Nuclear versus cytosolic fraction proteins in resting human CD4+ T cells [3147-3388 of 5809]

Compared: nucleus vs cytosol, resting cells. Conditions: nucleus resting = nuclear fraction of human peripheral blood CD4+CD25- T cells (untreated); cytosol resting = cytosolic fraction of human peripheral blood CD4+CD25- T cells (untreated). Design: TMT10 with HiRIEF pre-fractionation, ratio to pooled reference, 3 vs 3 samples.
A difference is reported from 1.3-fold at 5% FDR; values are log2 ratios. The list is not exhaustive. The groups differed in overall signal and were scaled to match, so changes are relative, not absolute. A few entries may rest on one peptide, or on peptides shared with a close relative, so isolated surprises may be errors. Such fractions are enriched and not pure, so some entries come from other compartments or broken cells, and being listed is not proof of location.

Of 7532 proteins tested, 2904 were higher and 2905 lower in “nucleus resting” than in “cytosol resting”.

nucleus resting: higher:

| Gene | Accession | Name | Log2 fold change | Same direction in |
| --- | --- | --- | --- | --- |
| HADHA | P40939 | Trifunctional enzyme subunit alpha, mitochondrial | +1.3 | 3/3 |
| MED29 | ENSP00000471802.2 | mediator complex subunit 29 | +1.3 | 3/3 |
| PRXL2A | Q9BRX8 | Peroxiredoxin-like 2A | +1.3 | 3/3 |
| MAIP1 | Q8WWC4 | m-AAA protease-interacting protein 1, mitochondrial | +1.3 | 3/3 |
| METTL8 | ENSP00000411942.1 | methyltransferase like 8 | +1.3 | 3/3 |
| ZNF574 | Q6ZN55 | Zinc finger protein 574 | +1.3 | 3/3 |
| SCFD2 | Q8WU76 | Sec1 family domain-containing protein 2 | +1.3 | 3/3 |
| ZKSCAN8 | Q15776 | Zinc finger protein with KRAB and SCAN domains 8 | +1.3 | 2/2 |
| ABT1 | Q9ULW3 | Activator of basal transcription 1 | +1.3 | 3/3 |
| TRAF3IP3 | Q9Y228 | TRAF3-interacting JNK-activating modulator | +1.3 | 3/3 |
| AIFM1 | ENSP00000315122.3 | apoptosis inducing factor, mitochondria associated 1 | +1.3 | 3/3 |
| PON2 | ENSP00000488378.1 | paraoxonase 2 | +1.3 | 3/3 |
| PIAS1 | O75925 | E3 SUMO-protein ligase PIAS1 | +1.3 | 3/3 |
| MRPL22 | Q9NWU5 | Large ribosomal subunit protein uL22m | +1.3 | 3/3 |
| PDK2 | Q15119 | [Pyruvate dehydrogenase (acetyl-transferring)] kinase isozyme 2, mitochondrial | +1.3 | 3/3 |
| CMC1 | Q7Z7K0 | COX assembly mitochondrial protein homolog | +1.3 | 3/3 |
| STAG2 | Q8N3U4 | Cohesin subunit SA-2 | +1.3 | 3/3 |
| XXYLT1 | Q8NBI6 | Xyloside xylosyltransferase 1 | +1.3 | 3/3 |
| PNPLA7 | Q6ZV29 | Patatin-like phospholipase domain-containing protein 7 | +1.3 | 2/2 |
| TFE3 | P19532 | Transcription factor E3 | +1.3 | 3/3 |
| JKAMP | Q9P055 | JNK1/MAPK8-associated membrane protein | +1.3 | 2/2 |
| ZMAT5 | Q9UDW3 | Zinc finger matrin-type protein 5 | +1.3 | 2/2 |
| UBAC2 | Q8NBM4 | Ubiquitin-associated domain-containing protein 2 | +1.3 | 3/3 |
| C18orf32 | Q8TCD1 | UPF0729 protein C18orf32 | +1.3 | 3/3 |
| ZKSCAN1 | P17029 | Zinc finger protein with KRAB and SCAN domains 1 | +1.3 | 3/3 |
| POMGNT1 | Q8WZA1 | Protein O-linked-mannose beta-1,2-N-acetylglucosaminyltransferase 1 | +1.3 | 3/3 |
| CLCC1 | Q96S66 | Chloride channel CLIC-like protein 1 | +1.3 | 3/3 |
| NDUFAF2 | Q8N183 | NADH dehydrogenase [ubiquinone] 1 alpha subcomplex assembly factor 2 | +1.3 | 3/3 |
| TXNL4A | P83876 | Thioredoxin-like protein 4A | +1.3 | 3/3 |
| WDR74 | ENSP00000432113.1 | WD repeat domain 74 | +1.3 | 3/3 |
| FUBP3 | Q96I24 | Far upstream element-binding protein 3 | +1.3 | 3/3 |
| TOE1 | Q96GM8 | Target of EGR1 protein 1 | +1.3 | 3/3 |
| NCEH1 | Q6PIU2 | Neutral cholesterol ester hydrolase 1 | +1.3 | 3/3 |
| DGAT1 | O75907 | Diacylglycerol O-acyltransferase 1 | +1.3 | 3/3 |
| HACD3 | Q9P035 | Very-long-chain (3R)-3-hydroxyacyl-CoA dehydratase 3 | +1.3 | 3/3 |
| ETFDH | Q16134 | Electron transfer flavoprotein-ubiquinone oxidoreductase, mitochondrial | +1.3 | 3/3 |
| POP1 | Q99575 | Ribonucleases P/MRP protein subunit POP1 | +1.3 | 3/3 |
| ZNF501 | Q96CX3 | Zinc finger protein 501 | +1.3 | 3/3 |
| CMC4 | P56277 | Cx9C motif-containing protein 4 | +1.3 | 3/3 |
| NDUFB11 | Q9NX14 | NADH dehydrogenase [ubiquinone] 1 beta subcomplex subunit 11, mitochondrial | +1.3 | 3/3 |
| NMNAT3 | Q96T66 | Nicotinamide/nicotinic acid mononucleotide adenylyltransferase 3 | +1.3 | 3/3 |
| MMAA | ENSP00000281317.5 | methylmalonic aciduria (cobalamin deficiency) cblA type | +1.3 | 3/3 |
| SERPINB2 | P05120 | Plasminogen activator inhibitor 2 | +1.3 | 2/2 |
| MPP7 | Q5T2T1 | MAGUK p55 subfamily member 7 | +1.3 | 3/3 |
| TRBV12-3 | P01733 | T cell receptor beta variable 12-3 | +1.3 | 3/3 |
| NDUFS8 | O00217 | NADH dehydrogenase [ubiquinone] iron-sulfur protein 8, mitochondrial | +1.3 | 3/3 |
| LONP1 | ENSP00000465585.1 | lon peptidase 1, mitochondrial | +1.3 | 3/3 |
| BCAP29 | ENSP00000409350.1 | B-cell receptor-associated protein 29 | +1.3 | 3/3 |
| MFSD5 | ENSP00000449354.2 | major facilitator superfamily domain containing 5 | +1.3 | 2/2 |
| DPY19L1 | ENSP00000490722.1 | dpy-19 like 1 (C. elegans) | +1.3 | 3/3 |
| GDE1 | Q9NZC3 | Glycerophosphodiester phosphodiesterase 1 | +1.3 | 3/3 |
| MECR | Q9BV79 | Enoyl-[acyl-carrier-protein] reductase, mitochondrial | +1.3 | 3/3 |
| MRPS27 | Q92552 | Small ribosomal subunit protein mS27 | +1.3 | 3/3 |
| SIPA1 | Q96FS4 | Signal-induced proliferation-associated protein 1 | +1.3 | 3/3 |
| SLC66A2 | Q8N2U9 | Solute carrier family 66 member 2 | +1.3 | 3/3 |
| NUDT21 | O43809 | Cleavage and polyadenylation specificity factor subunit 5 | +1.3 | 3/3 |
| ZNF430 | Q9H8G1 | Zinc finger protein 430 | +1.3 | 3/3 |
| SERAC1 | ENSP00000475808.1 | serine active site containing 1 | +1.3 | 3/3 |
| GALNT2 | Q10471 | Polypeptide N-acetylgalactosaminyltransferase 2 | +1.3 | 3/3 |
| FGR | P09769 | Tyrosine-protein kinase Fgr | +1.3 | 2/2 |
| KDM7A | Q6ZMT4 | Lysine-specific demethylase 7A | +1.3 | 3/3 |
| PTDSS2 | Q9BVG9 | Phosphatidylserine synthase 2 | +1.3 | 2/2 |
| GLIPR2 | Q9H4G4 | Golgi-associated plant pathogenesis-related protein 1 | +1.3 | 3/3 |
| QRSL1 | Q9H0R6 | Glutamyl-tRNA(Gln) amidotransferase subunit A, mitochondrial | +1.3 | 3/3 |
| YME1L1 | ENSP00000481724.1 | YME1 like 1 ATPase | +1.3 | 3/3 |
| EMC2 | Q15006 | ER membrane protein complex subunit 2 | +1.3 | 3/3 |
| RBM33 | Q96EV2 | RNA-binding protein 33 | +1.3 | 3/3 |
| MGST2 | Q99735 | Microsomal glutathione S-transferase 2 | +1.3 | 3/3 |
| COA4 | Q9NYJ1 | Cytochrome c oxidase assembly factor 4 homolog, mitochondrial | +1.3 | 3/3 |
| SP4 | Q02446 | Transcription factor Sp4 | +1.2 | 3/3 |
| PIGM | Q9H3S5 | GPI alpha-1,4-mannosyltransferase I, catalytic subunit | +1.2 | 3/3 |
| NUP62 | P37198 | Nuclear pore glycoprotein p62 | +1.2 | 3/3 |
| WDR46 | O15213 | WD repeat-containing protein 46 | +1.2 | 3/3 |
| PCF11 | O94913 | Pre-mRNA cleavage complex 2 protein Pcf11 | +1.2 | 3/3 |
| SRPRA | P08240 | Signal recognition particle receptor subunit alpha | +1.2 | 3/3 |
| SLC25A5 | P05141 | ADP/ATP translocase 2 | +1.2 | 3/3 |
| TRBV3-1 | A0A576 | T cell receptor beta variable 3-1 | +1.2 | 3/3 |
| SLC7A6 | Q92536 | Y+L amino acid transporter 2 | +1.2 | 3/3 |
| KIAA0319L | ENSP00000362363.4 | KIAA0319 like | +1.2 | 2/2 |
| GZMK | P49863 | Granzyme K | +1.2 | 3/3 |
| MRPL54 | Q6P161 | Large ribosomal subunit protein mL54 | +1.2 | 3/3 |
| ACOT8 | O14734 | Acyl-coenzyme A thioesterase 8 | +1.2 | 3/3 |
| HLA-F | P30511 | HLA class I histocompatibility antigen, alpha chain F | +1.2 | 3/3 |
| PPIB | P23284 | Peptidyl-prolyl cis-trans isomerase B | +1.2 | 3/3 |
| ZC3H8 | ENSP00000272570.5 | zinc finger CCCH-type containing 8 | +1.2 | 3/3 |
| TM9SF2 | Q99805 | Transmembrane 9 superfamily member 2 | +1.2 | 3/3 |
| MRPL18 | Q9H0U6 | Large ribosomal subunit protein uL18m | +1.2 | 3/3 |
| HADHB | P55084 | Trifunctional enzyme subunit beta, mitochondrial | +1.2 | 3/3 |
| ZMAT3 | Q9HA38 | Zinc finger matrin-type protein 3 | +1.2 | 3/3 |
| SCAP | Q12770 | Sterol regulatory element-binding protein cleavage-activating protein | +1.2 | 3/3 |
| SNAPC1 | Q16533 | snRNA-activating protein complex subunit 1 | +1.2 | 2/2 |
| PDHB | P11177 | Pyruvate dehydrogenase E1 component subunit beta, mitochondrial | +1.2 | 3/3 |
| SURF6 | O75683 | Surfeit locus protein 6 | +1.2 | 3/3 |
| ANGEL2 | Q5VTE6 | Protein angel homolog 2 | +1.2 | 3/3 |
| ATP9B | O43861 | Probable phospholipid-transporting ATPase IIB | +1.2 | 2/2 |
| MED22 | ENSP00000361067.1 | mediator complex subunit 22 | +1.2 | 3/3 |
| FNDC3A | Q9Y2H6 | Fibronectin type-III domain-containing protein 3A | +1.2 | 3/3 |
| GNLY | P22749 | Granulysin | +1.2 | 3/3 |
| SREK1 | Q8WXA9 | Splicing regulatory glutamine/lysine-rich protein 1 | +1.2 | 3/3 |
| ABCD3 | P28288 | ATP-binding cassette sub-family D member 3 | +1.2 | 3/3 |
| CTTN | Q14247 | Src substrate cortactin | +1.2 | 3/3 |
| ACAT1 | P24752 | Acetyl-CoA acetyltransferase, mitochondrial | +1.2 | 3/3 |
| NDUFA9 | Q16795 | NADH dehydrogenase [ubiquinone] 1 alpha subcomplex subunit 9, mitochondrial | +1.2 | 3/3 |
| SHKBP1 | ENSP00000471406.1 | SH3KBP1 binding protein 1 | +1.2 | 3/3 |
| MGST3 | O14880 | Glutathione S-transferase 3, mitochondrial | +1.2 | 3/3 |
| FAM32A | Q9Y421 | Protein FAM32A | +1.2 | 3/3 |
| B4GALT3 | O60512 | Beta-1,4-galactosyltransferase 3 | +1.2 | 3/3 |
| JAGN1 | ENSP00000306106.4 | jagunal homolog 1 | +1.2 | 3/3 |
| RDH13 | Q8NBN7 | Retinol dehydrogenase 13 | +1.2 | 3/3 |
| RBMX | ENSP00000457866.1 | RNA binding motif protein, X-linked | +1.2 | 2/2 |
| MRPS5 | P82675 | Small ribosomal subunit protein uS5m | +1.2 | 3/3 |
| ECHS1 | P30084 | Enoyl-CoA hydratase, mitochondrial | +1.2 | 3/3 |
| RPRD1A | Q96P16 | Regulation of nuclear pre-mRNA domain-containing protein 1A | +1.2 | 3/3 |
| EMD | P50402 | Emerin | +1.2 | 3/3 |
| PIEZO1 | Q92508 | Piezo-type mechanosensitive ion channel component 1 | +1.2 | 3/3 |
| ELF1 | P32519 | ETS-related transcription factor Elf-1 | +1.2 | 3/3 |
| SLC25A12 | O75746 | Electrogenic aspartate/glutamate antiporter SLC25A12, mitochondrial | +1.2 | 3/3 |
| EXD2 | Q9NVH0 | Exonuclease 3'-5' domain-containing protein 2 | +1.2 | 3/3 |
| FECH | P22830 | Ferrochelatase, mitochondrial | +1.2 | 3/3 |
| CD2BP2 | O95400 | CD2 antigen cytoplasmic tail-binding protein 2 | +1.2 | 3/3 |
| TOR1AIP2 | Q8NFQ8 | Torsin-1A-interacting protein 2 | +1.2 | 3/3 |

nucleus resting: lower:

| Symbol | Accession | Name | Log2 fold change | Same direction in |
| --- | --- | --- | --- | --- |
| COPG1 | Q9Y678 | Coatomer subunit gamma-1 | -1.6 | 3/3 |
| PLEKHF1 | Q96S99 | Pleckstrin homology domain-containing family F member 1 | -1.6 | 3/3 |
| AGAP2 | Q99490 | Arf-GAP with GTPase, ANK repeat and PH domain-containing protein 2 | -1.6 | 3/3 |
| ARHGEF12 | ENSP00000432984.1 | Rho guanine nucleotide exchange factor 12 | -1.6 | 3/3 |
| GAPDH | P04406 | Glyceraldehyde-3-phosphate dehydrogenase | -1.6 | 3/3 |
| RPS6KA5 | O75582 | Ribosomal protein S6 kinase alpha-5 | -1.6 | 3/3 |
| ZYX | Q15942 | Zyxin | -1.6 | 3/3 |
| ALAD | P13716 | Delta-aminolevulinic acid dehydratase | -1.6 | 3/3 |
| NME1-NME2 | ENSP00000376889.2 | NME1-NME2 readthrough | -1.6 | 3/3 |
| SIK3 | ENSP00000391295.1 | SIK family kinase 3 | -1.6 | 3/3 |
| RAD9A | Q99638 | Cell cycle checkpoint control protein RAD9A | -1.6 | 3/3 |
| PFAS | O15067 | Phosphoribosylformylglycinamidine synthase | -1.6 | 3/3 |
| RPS10 | ENSP00000347271.6 | ribosomal protein S10 | -1.6 | 3/3 |
| TRAPPC1 | Q9Y5R8 | Trafficking protein particle complex subunit 1 | -1.6 | 3/3 |
| STAMBP | O95630 | STAM-binding protein | -1.6 | 3/3 |
| RPS15 | P62841 | Small ribosomal subunit protein uS19 | -1.6 | 3/3 |
| ABR | Q12979 | Active breakpoint cluster region-related protein | -1.6 | 3/3 |
| RILPL1 | ENSP00000490668.1 | Rab interacting lysosomal protein-like 1 | -1.6 | 3/3 |
| BIRC6 | Q9NR09 | Dual E2 ubiquitin-conjugating enzyme/E3 ubiquitin-protein ligase BIRC6 | -1.6 | 3/3 |
| RNF14 | Q9UBS8 | E3 ubiquitin-protein ligase RNF14 | -1.6 | 3/3 |
| NIT1 | Q86X76 | Deaminated glutathione amidase | -1.6 | 3/3 |
| LACTB2 | Q53H82 | Endoribonuclease LACTB2 | -1.6 | 3/3 |
| METTL13 | Q8N6R0 | eEF1A lysine and N-terminal methyltransferase | -1.6 | 3/3 |
| IPO7 | O95373 | Importin-7 | -1.6 | 3/3 |
| TTLL12 | Q14166 | Tubulin--tyrosine ligase-like protein 12 | -1.6 | 3/3 |
| FOCAD | Q5VW36 | Focadhesin | -1.6 | 3/3 |
| ATP6V1E1 | P36543 | V-type proton ATPase subunit E 1 | -1.6 | 3/3 |
| DENND6A | Q8IWF6 | Protein DENND6A | -1.6 | 2/2 |
| KATNB1 | Q9BVA0 | Katanin p80 WD40 repeat-containing subunit B1 | -1.6 | 3/3 |
| DIAPH2 | ENSP00000348082.4 | diaphanous related formin 2 | -1.6 | 3/3 |
| PAPOLA | P51003 | Poly(A) polymerase alpha | -1.6 | 3/3 |
| SORBS3 | O60504 | Vinexin | -1.6 | 3/3 |
| SHPK | Q9UHJ6 | Sedoheptulokinase | -1.6 | 3/3 |
| NAA30 | Q147X3 | N-alpha-acetyltransferase 30 | -1.6 | 3/3 |
| PPP1R12C | Q9BZL4 | Protein phosphatase 1 regulatory subunit 12C | -1.6 | 3/3 |
| PHKG2 | P15735 | Phosphorylase b kinase gamma catalytic chain, liver/testis isoform | -1.6 | 3/3 |
| DOK2 | O60496 | Docking protein 2 | -1.6 | 3/3 |
| FGD3 | Q5JSP0 | FYVE, RhoGEF and PH domain-containing protein 3 | -1.6 | 3/3 |
| FAM65B | ENSP00000441138.1 | family with sequence similarity 65 member B | -1.6 | 3/3 |
| UFSP1 | ENSP00000373413.2 | UFM1-specific peptidase 1 (inactive) | -1.6 | 2/2 |
| UBA3 | Q8TBC4 | NEDD8-activating enzyme E1 catalytic subunit | -1.6 | 3/3 |
| PCMTD2 | ENSP00000477398.1 | protein-L-isoaspartate (D-aspartate) O-methyltransferase domain containing 2 | -1.6 | 2/2 |
| PITPNC1 | Q9UKF7 | Cytoplasmic phosphatidylinositol transfer protein 1 | -1.6 | 2/2 |
| CCT7 | Q99832 | T-complex protein 1 subunit eta | -1.6 | 3/3 |
| ARFIP1 | P53367 | Arfaptin-1 | -1.6 | 3/3 |
| ZFYVE26 | Q68DK2 | Zinc finger FYVE domain-containing protein 26 | -1.6 | 3/3 |
| FHIP2A | Q5W0V3 | FHF complex subunit HOOK interacting protein 2A | -1.6 | 3/3 |
| VPS41 | P49754 | Vacuolar protein sorting-associated protein 41 homolog | -1.6 | 3/3 |
| DSTN | P60981 | Destrin | -1.6 | 3/3 |
| CHKB | Q9Y259 | Choline/ethanolamine kinase | -1.6 | 3/3 |
| BTF3L4 | Q96K17 | Transcription factor BTF3 homolog 4 | -1.6 | 3/3 |
| RPS21 | ENSP00000388332.2 | ribosomal protein S21 | -1.6 | 3/3 |
| GMPR2 | Q9P2T1 | GMP reductase 2 | -1.6 | 3/3 |
| YRDC | Q86U90 | Threonylcarbamoyl-AMP synthase | -1.6 | 3/3 |
| RILPL2 | Q969X0 | RILP-like protein 2 | -1.6 | 3/3 |
| AGA | P20933 | N(4)-(beta-N-acetylglucosaminyl)-L-asparaginase | -1.6 | 3/3 |
| DAP | P51397 | Death-associated protein 1 | -1.6 | 3/3 |
| STAT6 | P42226 | Signal transducer and activator of transcription 6 | -1.6 | 3/3 |
| METTL5 | Q9NRN9 | rRNA N(6)-adenosine-methyltransferase METTL5 | -1.6 | 3/3 |
| MAP3K4 | ENSP00000297332.10 | mitogen-activated protein kinase kinase kinase 4 | -1.6 | 3/3 |
| G6PD | ENSP00000395599.1 | glucose-6-phosphate dehydrogenase | -1.6 | 3/3 |
| TRIM25 | Q14258 | E3 ubiquitin/ISG15 ligase TRIM25 | -1.6 | 3/3 |
| PIK3R4 | Q99570 | Phosphoinositide 3-kinase regulatory subunit 4 | -1.6 | 3/3 |
| NMT1 | P30419 | Glycylpeptide N-tetradecanoyltransferase 1 | -1.6 | 3/3 |
| PLPBP | O94903 | Pyridoxal phosphate homeostasis protein | -1.6 | 3/3 |
| GATD1 | Q8NB37 | Glutamine amidotransferase-like class 1 domain-containing protein 1 | -1.6 | 3/3 |
| UBE3B | ENSP00000443131.1 | ubiquitin protein ligase E3B | -1.6 | 3/3 |
| UBE2M | P61081 | NEDD8-conjugating enzyme Ubc12 | -1.6 | 3/3 |
| PSMC6 | ENSP00000475721.1 | proteasome 26S subunit, ATPase 6 | -1.6 | 3/3 |
| PPFIA1 | Q13136 | Liprin-alpha-1 | -1.6 | 3/3 |
| OGFOD2 | Q6N063 | 2-oxoglutarate and iron-dependent oxygenase domain-containing protein 2 | -1.6 | 2/2 |
| PRKACA | P17612 | cAMP-dependent protein kinase catalytic subunit alpha | -1.6 | 3/3 |
| TOMM34 | Q15785 | Mitochondrial import receptor subunit TOM34 | -1.6 | 3/3 |
| NIF3L1 | Q9GZT8 | NIF3-like protein 1 | -1.6 | 3/3 |
| VPS54 | Q9P1Q0 | Vacuolar protein sorting-associated protein 54 | -1.6 | 3/3 |
| SYAP1 | Q96A49 | Synapse-associated protein 1 | -1.6 | 3/3 |
| EIF4G2 | P78344 | Eukaryotic translation initiation factor 4 gamma 2 | -1.5 | 3/3 |
| VPS29 | Q9UBQ0 | Vacuolar protein sorting-associated protein 29 | -1.5 | 3/3 |
| CDAN1 | Q8IWY9 | Codanin-1 | -1.5 | 3/3 |
| DDX60 | Q8IY21 | Probable ATP-dependent RNA helicase DDX60 | -1.5 | 3/3 |
| DBR1 | Q9UK59 | Lariat debranching enzyme | -1.5 | 3/3 |
| ZC3H12A | Q5D1E8 | Endoribonuclease ZC3H12A | -1.5 | 3/3 |
| SSNA1 | O43805 | Microtubule nucleation factor SSNA1 | -1.5 | 3/3 |
| ARHGAP12 | Q8IWW6 | Rho GTPase-activating protein 12 | -1.5 | 3/3 |
| FAM168A | Q92567 | Protein FAM168A | -1.5 | 3/3 |
| ERC1 | Q8IUD2 | ELKS/Rab6-interacting/CAST family member 1 | -1.5 | 3/3 |
| CDK6 | Q00534 | Cyclin-dependent kinase 6 | -1.5 | 3/3 |
| DARS1 | P14868 | Aspartate--tRNA ligase, cytoplasmic | -1.5 | 3/3 |
| NMT2 | O60551 | Glycylpeptide N-tetradecanoyltransferase 2 | -1.5 | 3/3 |
| SOWAHD | A6NJG2 | Ankyrin repeat domain-containing protein SOWAHD | -1.5 | 2/2 |
| RPS2 | P15880 | Small ribosomal subunit protein uS5 | -1.5 | 3/3 |
| MAF1 | ENSP00000436030.1 | MAF1 homolog, negative regulator of RNA polymerase III | -1.5 | 3/3 |
| USO1 | O60763 | General vesicular transport factor p115 | -1.5 | 3/3 |
| NR3C1 | P04150 | Glucocorticoid receptor | -1.5 | 3/3 |
| PLCG1 | P19174 | 1-phosphatidylinositol 4,5-bisphosphate phosphodiesterase gamma-1 | -1.5 | 3/3 |
| NGLY1 | Q96IV0 | Peptide-N(4)-(N-acetyl-beta-glucosaminyl)asparagine amidase | -1.5 | 3/3 |
| GORASP2 | Q9H8Y8 | Golgi reassembly-stacking protein 2 | -1.5 | 3/3 |
| ACTR3 | P61158 | Actin-related protein 3 | -1.5 | 3/3 |
| VPS4A | Q9UN37 | Vacuolar protein sorting-associated protein 4A | -1.5 | 3/3 |
| PPP2R5D | Q14738 | Serine/threonine-protein phosphatase 2A 56 kDa regulatory subunit delta isoform | -1.5 | 3/3 |
| ARPC5 | O15511 | Actin-related protein 2/3 complex subunit 5 | -1.5 | 3/3 |
| IRF9 | ENSP00000454095.1 | interferon regulatory factor 9 | -1.5 | 3/3 |
| GIPC1 | O14908 | PDZ domain-containing protein GIPC1 | -1.5 | 3/3 |
| MAPRE2 | Q15555 | Microtubule-associated protein RP/EB family member 2 | -1.5 | 3/3 |
| ATP6V1F | Q16864 | V-type proton ATPase subunit F | -1.5 | 3/3 |
| NAP1L4 | Q99733 | Nucleosome assembly protein 1-like 4 | -1.5 | 3/3 |
| CCDC6 | Q16204 | Coiled-coil domain-containing protein 6 | -1.5 | 3/3 |
| PCMT1 | P22061 | Protein-L-isoaspartate(D-aspartate) O-methyltransferase | -1.5 | 3/3 |
| FERRY3 | Q9NQ89 | Ferry endosomal RAB5 effector complex subunit 3 | -1.5 | 3/3 |
| METTL2B | Q6P1Q9 | tRNA N(3)-cytidine methyltransferase METTL2B | -1.5 | 3/3 |
| TRAF7 | Q6Q0C0 | E3 ubiquitin-protein ligase TRAF7 | -1.5 | 3/3 |
| OSTF1 | Q92882 | Osteoclast-stimulating factor 1 | -1.5 | 3/3 |
| AP5Z1 | ENSP00000297562.4 | adaptor related protein complex 5 zeta 1 subunit | -1.5 | 3/3 |
| ARHGEF1 | Q92888 | Rho guanine nucleotide exchange factor 1 | -1.5 | 3/3 |
| BIRC3 | Q13489 | Baculoviral IAP repeat-containing protein 3 | -1.5 | 3/3 |
| ARPC2 | O15144 | Actin-related protein 2/3 complex subunit 2 | -1.5 | 3/3 |
| ANP32B | Q92688 | Acidic leucine-rich nuclear phosphoprotein 32 family member B | -1.5 | 3/3 |
| PRPSAP1 | Q14558 | Phosphoribosyl pyrophosphate synthase-associated protein 1 | -1.5 | 3/3 |
| GOLPH3L | Q9H4A5 | Golgi phosphoprotein 3-like | -1.5 | 3/3 |
| PSMB2 | P49721 | Proteasome subunit beta type-2 | -1.5 | 3/3 |
| TSEN34 | Q9BSV6 | tRNA-splicing endonuclease subunit Sen34 | -1.5 | 3/3 |